# EHMT1 (Histone-lysine N-methyltransferase EHMT1), Homo sapiens (entries 1 to 265 of 530)

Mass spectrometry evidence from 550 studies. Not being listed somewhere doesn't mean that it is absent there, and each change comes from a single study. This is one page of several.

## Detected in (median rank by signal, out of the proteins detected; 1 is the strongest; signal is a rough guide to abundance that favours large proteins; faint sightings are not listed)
Merkel cell carcinoma xenograft tumor (Homo sapiens with Mus musculus) [rank 860 of 11000 (1 study)]
OVCAR-8 cells [rank 760 of 6300 (2 studies, 230 to 1300)]
EBC-1 cells [rank 830 of 7100 (1 study)]
soleus muscle [rank 860 of 5800 (1 study)]
iPSC-derived neural cells [rank 1200 of 8300 (1 study)]
KBM-7 cells [rank 1200 of 7500 (1 study)]
Flp-In T-REx 293 cells [rank 1200 of 8300 (1 study)]
iPSC-derived neuronal cells [rank 1200 of 7600 (1 study)]
D283 Med cells [rank 1500 of 9600 (1 study)]
MCF7 and T47D cells [rank 1300 of 7400 (1 study)]
RPTEC/TERT1 cells [rank 790 of 2700 (1 study)]
OCI-Ly1 cells [rank 1400 of 7900 (1 study)]
NBL-S cells [rank 1000 of 3900 (1 study)]
embryonic stem cells [rank 1400 of 7100 (6 studies, 1100 to 4000)]
hematopoietic stem cells [rank 1000 of 3500 (1 study)]
MEL202 R625G-DEG cells [rank 1500 of 7900 (1 study)]
RC-K8 cells [rank 1600 of 7800 (1 study)]
OV231 cells [rank 1500 of 7200 (1 study)]
NALM-6 cells [rank 1600 of 8100 (1 study)]
CHP-212 cells [rank 800 of 1900 (1 study)]
embryoid bodies [rank 1600 of 7200 (1 study)]
LM2 cells [rank 1600 of 7400 (1 study)]
neural progenitor cells [rank 1600 of 6500 (4 studies, 1400 to 2500)]
renal proximal tubular epithelial cells (Homo sapiens with BK polyomavirus) [rank 1700 of 7500 (1 study)]
SCC13 cells [rank 1300 of 4400 (1 study)]
renal proximal tubular epithelial cells [rank 1800 of 7500 (1 study)]
HMy2.C1R cells [rank 1900 of 7700 (1 study)]
fibroblasts (Homo sapiens with Human betaherpesvirus 5) [rank 1800 of 6900 (1 study)]
BT-20 cells [rank 1900 of 8100 (1 study)]
BE(2)-C cells [rank 1600 of 5400 (2 studies, 280 to 2900)]
CD34+ hematopoietic stem/progenitor cells [rank 1800 of 7000 (1 study)]
induced pluripotent stem cells [rank 1900 of 7300 (18 studies, middle half 1500 to 2400)]
urothelial cells (Homo sapiens with BK polyomavirus) [rank 1900 of 7500 (1 study)]
urothelial cells [rank 2000 of 7500 (1 study)]
MOLT-4 cells [rank 1800 of 5600 (2 studies, 1200 to 2400)]
Hep3B2.1-7 cells [rank 2000 of 6600 (1 study)]
NLF cells [rank 1500 of 3600 (1 study)]
cultured breast cell line [rank 2000 of 6900 (1 study)]
cancer cell lines [rank 2100 of 6900 (2 studies, 1300 to 2800)]
cervical squamous cell carcinoma cells [rank 2000 of 6300 (1 study)]
SNU-423 cells [rank 2000 of 6600 (1 study)]
Huh7 cells (Homo sapiens with MERS coronavirus) [rank 2100 of 6900 (1 study)]
1321N1 cells [rank 2600 of 11000 (1 study)]
Huh7 cells (Homo sapiens with Severe acute respiratory syndrome coronavirus 2) [rank 2200 of 7600 (1 study)]
293T cells (Homo sapiens with Severe acute respiratory syndrome coronavirus 2) [rank 2200 of 7600 (1 study)]
SEM cells [rank 2300 of 8100 (1 study)]
HaCaT cells (Homo sapiens with Human alphaherpesvirus 1) [rank 1900 of 5800 (1 study)]
293T cells [rank 2200 of 7600 (1 study)]
lentoid bodies [rank 2400 of 8700 (1 study)]
neural stem cell spheroids [rank 1300 of 2600 (1 study)]
TEX cells [rank 2200 of 6800 (1 study)]
T-ALL cells [rank 2300 of 7500 (1 study)]
VCaP cells [rank 2100 of 6300 (2 studies, 1500 to 2800)]
prostate tumor orthograft (Homo sapiens with Mus musculus) [rank 1500 of 3000 (1 study)]
iPSC-derived cardioids [rank 1900 of 4600 (1 study)]
KM12L4a cells [rank 2100 of 5600 (1 study)]
HaCaT cells [rank 2600 of 8400 (3 studies, 1700 to 4700)]
TIG-3 cells [rank 2300 of 6700 (1 study)]
OV81.2 cells [rank 2400 of 7200 (1 study)]
Kasumi-1 cells [rank 1900 of 4500 (3 studies, 1900 to 2600)]
RMG-1 cells [rank 1500 of 2500 (1 study)]
N/TERT-1 keratinocytes [rank 2400 of 6900 (1 study)]
JJN-3 cells [rank 2700 of 8400 (1 study)]
RKO cells [rank 2500 of 7100 (4 studies, 1600 to 2600)]
iPSC-derived cardiac cells [rank 2400 of 6800 (1 study)]
LS180 cells [rank 3100 of 11000 (1 study)]
BT-549 cells [rank 2500 of 7000 (3 studies, 1700 to 2800)]
Huh7 cells [rank 2600 of 7500 (8 studies, middle half 2200 to 4300)]
iPS cells [rank 2000 of 4300 (3 studies, 1900 to 3600)]
neural stem cells [rank 2800 of 8400 (2 studies, 1900 to 3600)]
iPSC-derived cardiomyocytes [rank 2800 of 8600 (2 studies, 1700 to 3900)]
THP-1 cells [rank 2400 of 6100 (9 studies, middle half 1800 to 3100)]
stem cell-derived cerebral organoids [rank 2300 of 5600 (1 study)]
ALL-SIL cells [rank 1800 of 3300 (1 study)]
RH36 cells [rank 2000 of 4300 (1 study)]
ovarian clear cell carcinoma cells [rank 2400 of 6100 (1 study)]
KG-1a cells [rank 2400 of 6000 (1 study)]
MCF-7 cells [rank 2600 of 6900 (15 studies, middle half 2200 to 3500)]
pancreatic cancer cells [rank 2500 of 6300 (3 studies, 2400 to 3400)]
glioma stem cells [rank 2900 of 8500 (2 studies, 1900 to 3800)]
CD4+ T cells [rank 2800 of 7700 (2 studies, 1900 to 3600)]
tumor [rank 2500 of 6200 (1 study)]
GAMG cells [rank 2700 of 7400 (1 study)]
iPSC-derived neurons [rank 2800 of 8100 (3 studies, 1400 to 5400)]
PLB-985 cells [rank 2400 of 5900 (1 study)]
H9 embryonic stem cells [rank 2100 of 4600 (1 study)]
RS4;11 cells [rank 2400 of 5800 (1 study)]
IMR-32 cells [rank 1800 of 3200 (1 study)]
pluripotent stem cells [rank 2400 of 5600 (1 study)]
naive pluripotent stem cells [rank 2100 of 4300 (1 study)]
ML-2 cells [rank 2400 of 5800 (1 study)]
KG-1 cells [rank 2500 of 6000 (1 study)]
MIA PaCa-2 cells [rank 2600 of 6500 (6 studies, 310 to 3000)]
UT-7 cells [rank 2500 of 5900 (1 study)]
medulloblastoma tumor [rank 2900 of 8300 (1 study)]
SNU-C5 cells (Homo sapiens with Escherichia coli) [rank 3100 of 9100 (1 study)]
K029A cells [rank 2600 of 6600 (1 study)]
Mast97 cells [rank 3000 of 8700 (1 study)]
EOL-1 cells [rank 2500 of 5900 (1 study)]
SK-N-BE(2) cells (Homo sapiens with Human alphaherpesvirus 3) [rank 2400 of 5600 (1 study)]
HEL cells [rank 2400 of 5500 (1 study)]
LGG275 astrocytoma cells [rank 2400 of 5300 (1 study)]
colon cancer cells [rank 2600 of 6100 (1 study)]
NCI-H929 cells [rank 3000 of 8500 (1 study)]
LOUCY cells [rank 2000 of 3600 (1 study)]
OVCAR-3 cells [rank 3100 of 8700 (2 studies, 1800 to 4400)]
NCI-H1568 cells [rank 2800 of 7200 (1 study)]
double-positive cells [rank 2600 of 5800 (1 study)]
SNU-C5 cells [rank 3000 of 8000 (1 study)]
brainstem organoids [rank 1800 of 3000 (1 study)]
lymphoma cell lines [rank 3200 of 9100 (1 study)]
HEK293A cells [rank 2200 of 4400 (1 study)]
OCI-AML3 cells [rank 2400 of 5200 (2 studies, 2100 to 2800)]
MAST109 cells [rank 3200 of 8700 (1 study)]
SUM159PT cells [rank 2700 of 6400 (3 studies, 1400 to 3100)]
U1 cells (Homo sapiens with Human immunodeficiency virus 1) [rank 2800 of 6400 (1 study)]
SH-SY5Y cells [rank 3000 of 7500 (12 studies, middle half 2200 to 3500)]
T2 cells [rank 2400 of 4700 (1 study)]
MM6 cells [rank 2700 of 5900 (1 study)]
acute myeloid leukemia cells [rank 2300 of 4300 (1 study)]
cultured cancer cells [rank 3200 of 8300 (1 study)]
CHME3 cells [rank 2100 of 3800 (1 study)]
AML cells [rank 2600 of 5400 (2 studies, 2400 to 2700)]
fibroblasts [rank 3000 of 7300 (3 studies, 2500 to 3700)]
medulloblastoma [rank 3100 of 7700 (2 studies, 2900 to 3200)]
NB1 cells [rank 3200 of 8300 (2 studies, 2100 to 4300)]
CCRF-CEM cells [rank 2100 of 3600 (1 study)]
kidney organoids [rank 2300 of 4200 (1 study)]
THP-1 cells (Homo sapiens with Semliki Forest virus) [rank 2500 of 4900 (1 study)]
ERα-CALUX cells [rank 2400 of 4700 (1 study)]
JeKo-1 cells [rank 2600 of 5500 (1 study)]
proximal tubular epithelial cells [rank 2800 of 6400 (1 study)]
pluripotent stem cell-derived neurons [rank 2300 of 4100 (1 study)]
skin tumor [rank 2800 of 6500 (1 study)]
HPB-ALL cells [rank 2000 of 3200 (1 study)]
HEK293T cells (Homo sapiens with Severe acute respiratory syndrome coronavirus 2) [rank 2600 of 5200 (1 study)]
KARPAS-45 cells [rank 2100 of 3400 (1 study)]
NT2 cells [rank 2800 of 6100 (2 studies, 1500 to 4100)]
iPSC-derived astrocytes (Homo sapiens with JC polyomavirus) [rank 3100 of 7600 (1 study)]
RD cells [rank 3200 of 7700 (2 studies, 1800 to 4500)]
BeWo b30 cells [rank 2300 of 4000 (1 study)]
Calu-3 cells [rank 3100 of 7400 (1 study)]
HEK293 cells [rank 3000 of 7100 (31 studies, middle half 2600 to 3800)]
SET-2 cells [rank 2800 of 5900 (1 study)]
neurons [rank 2700 of 5800 (1 study)]
HMC3 cells [rank 3200 of 8100 (2 studies, 2900 to 3500)]
cerebral organoids [rank 2900 of 6500 (6 studies, 2700 to 4700)]
Caco-2 cells (Homo sapiens with Severe acute respiratory syndrome coronavirus 2) [rank 2800 of 6100 (2 studies, 2500 to 3100)]
kidney tubular epithelial cells [rank 3500 of 9200 (1 study)]
Ishikawa cells [rank 3000 of 6800 (1 study)]
OCI-AML2 cells [rank 2600 of 5200 (2 studies, 2500 to 2800)]
gastric cancer cell lines [rank 3200 of 7500 (1 study)]
LS1034 cells [rank 3300 of 7900 (1 study)]
iPSC-derived macrophages [rank 3500 of 9100 (1 study)]
HAP1 cells [rank 3100 of 7100 (11 studies, middle half 2500 to 3400)]
iPSC-derived cardiomyocyte differentiation culture [rank 2500 of 4400 (1 study)]
Mono-Mac-6 cells [rank 2900 of 6000 (1 study)]
U937 cells [rank 2800 of 5800 (5 studies, 1500 to 2900)]
HEK293T cells [rank 3000 of 6700 (24 studies, middle half 2200 to 4100)]
MOLT-16 cells [rank 2200 of 3400 (1 study)]
MM.1S cells [rank 3100 of 6900 (4 studies, 2800 to 4700)]
Huh7 cells (Homo sapiens with SARS coronavirus) [rank 3000 of 6500 (1 study)]
A-498 cells [rank 3200 of 7400 (1 study)]
P12-ICHIKAWA cells [rank 2200 of 3300 (1 study)]
HD-MB03 cells [rank 2500 of 4300 (2 studies, 2200 to 2700)]
HT-1080 cells [rank 3500 of 8500 (2 studies, 3100 to 3900)]
RPMI-8226 cells [rank 3000 of 6200 (2 studies, 2400 to 3600)]
NB4 cells [rank 2900 of 6000 (1 study)]
telencephalic organoids [rank 2900 of 5900 (1 study)]
SK-N-BE(2) cells [rank 3100 of 6600 (2 studies, 2200 to 4000)]
OECM-1 cells [rank 3100 of 6700 (1 study)]
induced neurons [rank 3400 of 7600 (3 studies, 1300 to 4000)]
Ewing sarcoma xenograft tumors (Homo sapiens with Mus musculus) [rank 2900 of 5600 (1 study)]
Hs 578T cells [rank 2900 of 5500 (1 study)]
ABC-1 cells [rank 2200 of 3300 (1 study)]
Ramos cells [rank 2900 of 5500 (2 studies, 2800 to 3000)]
SK-OV-3 cells [rank 2400 of 3900 (1 study)]
MUTZ-3 cells [rank 2500 of 4200 (1 study)]
HCT116 cells [rank 3200 of 6700 (17 studies, middle half 2600 to 3500)]
peripheral blood leukemia cells [rank 2900 of 5600 (3 studies, 2900 to 3500)]
mammary epithelial and breast cancer cell lines [rank 2600 of 4300 (1 study)]
HL-60 cells [rank 3000 of 5700 (3 studies, 1400 to 3700)]
A673 cells [rank 3000 of 5900 (2 studies, 2900 to 3100)]
T47D cells [rank 3100 of 6200 (2 studies, 2600 to 3600)]
T-REx-293 cells [rank 3300 of 7100 (2 studies, 3000 to 3600)]
KYSE-270 cells [rank 3600 of 8300 (1 study)]
iPSC-derived myoblasts [rank 3000 of 5700 (1 study)]
peripheral blood AML blasts [rank 2900 of 5500 (1 study)]
K562 cells [rank 3200 of 6500 (18 studies, middle half 2200 to 3700)]
brain organoids (Homo sapiens with Oropouche virus) [rank 2900 of 5200 (1 study)]
Calu-3 cells (Homo sapiens with Severe acute respiratory syndrome coronavirus 2) [rank 3400 of 7400 (1 study)]
PSN1 cells [rank 3800 of 8900 (1 study)]
SIG-M5 cells [rank 3000 of 5800 (1 study)]
A431 cells [rank 3600 of 8000 (2 studies, 1900 to 5300)]
HPAC cells [rank 3100 of 6100 (1 study)]
SK-MEL-147 cells [rank 3600 of 8000 (1 study)]
BxPC-3 cells [rank 2300 of 3400 (2 studies, 2300 to 2400)]
trophectoderm-like cells [rank 3800 of 8600 (1 study)]
MKL-1 cells (Homo sapiens with Merkel cell polyomavirus) [rank 2500 of 3900 (1 study)]
melanoma cells [rank 3500 of 7400 (1 study)]
SK-MEL-28 cells [rank 4300 of 11000 (1 study)]
A549 cells [rank 3500 of 7300 (13 studies, middle half 3300 to 4300)]
HFFF-TERT fibroblasts (Homo sapiens with Human betaherpesvirus 5) [rank 3400 of 7000 (2 studies, 2400 to 4500)]
VL-17A cells [rank 3200 of 6100 (1 study)]
IMR-90 cells [rank 3600 of 7500 (1 study)]
22Rv1 cells [rank 3100 of 5600 (6 studies, 2000 to 4600)]
MD55A3 cells [rank 3600 of 7700 (1 study)]
SD-1 cells [rank 3100 of 5700 (1 study)]
Caco-2 cells [rank 3500 of 7100 (2 studies, 3100 to 3900)]
SKOV3-IP1 cells [rank 3300 of 6300 (1 study)]
SU.86.86 cells [rank 3700 of 7900 (1 study)]
U2OS cells [rank 3600 of 7400 (9 studies, middle half 2700 to 4500)]
giant cell tumor of bone cells [rank 3500 of 7000 (1 study)]
ChiPS4 cells [rank 2600 of 3900 (1 study)]
HFFF-TERT fibroblasts (Homo sapiens with human cytomegalovirus) [rank 3200 of 5800 (1 study)]
SKM-1 cells [rank 3300 of 6000 (1 study)]
PEO1 cells [rank 3300 of 6300 (1 study)]
H460 cells [rank 3400 of 6500 (1 study)]
MDA-MB-231 cells [rank 3400 of 6400 (15 studies, middle half 2800 to 3900)]
HCCLM3 cells [rank 3200 of 5800 (1 study)]
1BR3-hTERT cells [rank 3600 of 7400 (1 study)]
cancer-associated fibroblasts [rank 3400 of 6400 (1 study)]
lung microvascular endothelial cells [rank 2900 of 4600 (1 study)]
HepG2 cells [rank 3800 of 7800 (8 studies, middle half 3000 to 4000)]
prostate cancer cells [rank 3900 of 8400 (2 studies, 3700 to 4100)]
OCI-AML5 cells [rank 3300 of 5900 (1 study)]
A549 cells (Homo sapiens with Simian adenovirus Y25 with Severe acute respiratory syndrome coronavirus 2) [rank 3400 of 6400 (1 study)]
A549 cells (Homo sapiens with Influenza A virus) [rank 4000 of 8800 (2 studies, 2500 to 5500)]
THP-1 macrophages [rank 3200 of 5500 (3 studies, 610 to 3900)]
cortical organoids [rank 3300 of 6100 (1 study)]
SW480 cells [rank 3600 of 6900 (7 studies, 3000 to 4800)]
HEK293 Flp-In cells [rank 4000 of 8400 (1 study)]
EGI-1 cells [rank 3300 of 5800 (1 study)]
hTERT RPE-1 cells [rank 3800 of 7800 (2 studies, 3100 to 4500)]
HEL92.1.7 cells [rank 3300 of 5800 (1 study)]
colon organoids [rank 3800 of 7500 (1 study)]
peripheral blood leukocytes [rank 2800 of 4100 (1 study)]
GSC456 glioblastoma stem cells [rank 3600 of 7000 (1 study)]
bone marrow mesenchymal stem cells [rank 3200 of 5500 (2 studies, 2200 to 4300)]
QBI-293 cells [rank 3600 of 7000 (1 study)]
MFM223 and MDA-MB-231 cells [rank 3600 of 6900 (1 study)]
A2780 cells [rank 3800 of 7600 (2 studies, 3600 to 4000)]
DAOY cells [rank 3700 of 7000 (1 study)]
HLE-B3 cells [rank 3000 of 4600 (1 study)]
liver sinusoidal endothelial cells [rank 3600 of 6800 (1 study)]
LNCaP AI cells [rank 3600 of 6700 (1 study)]
fibroblasts (Homo sapiens with Murine respirovirus) [rank 3800 of 7300 (1 study)]
lung [rank 4400 of 9800 (2 studies, 3900 to 4900)]
foreskin fibroblasts [rank 3800 of 7200 (1 study)]
SW1990 cells [rank 3700 of 7000 (1 study)]
mobilized peripheral blood CD34+ cells [rank 4100 of 8300 (1 study)]
MDA-MB-231-LM2 cells [rank 3400 of 5600 (1 study)]
SCaBER cells [rank 3300 of 5400 (1 study)]
choroid plexus organoids [rank 3600 of 6300 (1 study)]
U-87 MG cells [rank 4000 of 7900 (2 studies, 3200 to 4800)]
SaOS-2 cells [rank 3800 of 7000 (1 study)]
NT2-D1 cells [rank 3200 of 4800 (1 study)]
AML blasts [rank 3200 of 5000 (1 study)]
MDA-MB-468 cells [rank 3700 of 6700 (3 studies, 2700 to 3700)]
ovarian tumor [rank 4100 of 8100 (2 studies, 2900 to 5400)]
ARPE-19 cells [rank 4100 of 8300 (1 study)]
DLD-1 cells [rank 3800 of 6800 (4 studies, 1800 to 5300)]
astrocytes (Homo sapiens with Human immunodeficiency virus 1 with Severe acute respiratory syndrome coronavirus 2) [rank 3400 of 5600 (1 study)]
PNT1A cells [rank 3300 of 5300 (1 study)]
SW620 cells [rank 3900 of 7300 (2 studies, 3300 to 4600)]